**Small molecules in a truffle and salt seasoning**

A salt seasoning flavoured with truffle was extracted with ethanol and analysed by reversed-phase liquid chromatography with tandem mass spectrometry in positive ion mode. Compounds were named by library matching of fragment spectra, which captures only a small subset of what is present.

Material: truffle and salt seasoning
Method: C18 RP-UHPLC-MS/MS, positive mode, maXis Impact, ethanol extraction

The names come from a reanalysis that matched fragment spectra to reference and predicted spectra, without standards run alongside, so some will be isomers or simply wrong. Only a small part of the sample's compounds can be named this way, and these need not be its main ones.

N-Acetyltryptophan
Phenylalanine
Riboflavin
Tryptophan

The identified compounds include free aromatic amino acids, N-acetyltryptophan and riboflavin, which say little about truffle-specific chemistry.